## Arabidopsis thaliana At3g53180 – nodulin/glutamine synthase-like protein

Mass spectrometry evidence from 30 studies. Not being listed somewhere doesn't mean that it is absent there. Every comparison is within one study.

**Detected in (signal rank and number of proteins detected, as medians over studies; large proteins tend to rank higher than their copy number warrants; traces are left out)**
• leaf epidermis (Arabidopsis thaliana with Fusarium graminearum) | #380 of 3600 (1 study)
• leaf epidermis | #510 of 3700 (1 study)
• root | #850 of 7100 (4 studies, 480 to 2000)
• cell suspension culture | #1100 of 4800 (1 study)
• whole plant | #1100 of 4500 (4 studies, 920 to 1800)
• cultured cells | #1100 of 3500 (3 studies, 920 to 1900)
• shoot | #1700 of 6000 (3 studies, 790 to 2000)
• seedling | #1600 of 4500 (10 studies, middle half 1300 to 2000)
• leaf | #1300 of 2800 (5 studies, 750 to 2500)
• seedling (Arabidopsis thaliana with Actinacidiphila cocklensis) | #1300 of 2400 (1 study)
• seedling (Arabidopsis thaliana with Actinacidiphila bryophytorum) | #1400 of 2400 (1 study)
• rosette | #2400 of 3800 (3 studies, 1600 to 2600)

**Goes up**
• whole seedlings of Arabidopsis thaliana Col-0 grown 3 days in the dark | 72 h white light vs 0 h (etiolated) | 2.1× (n=3)
• whole seedlings of Arabidopsis thaliana Col-0 grown 3 days in the dark | 96 h white light vs 0 h (etiolated) | 2× (n=3)
• 3-day-old Arabidopsis thaliana seedlings | bpg2 mutant with heterozygous uS10c deletion vs wild type | 1.7× (n=3)
• Arabidopsis thaliana Col-0 plants | carbon starvation vs control with carbon | 2× (n=4)
• Arabidopsis thaliana Col-0 plants | nitrogen starvation vs control with nitrogen | 1.5× (n=4)
• Arabidopsis thaliana plants | carbon starvation vs control with carbon, in atg5 knockout | 1.7× (n=4)
• Arabidopsis thaliana plants | nitrogen starvation vs control with nitrogen, in atg5 knockout | 1.6× (n=4); this study has 3 more such comparisons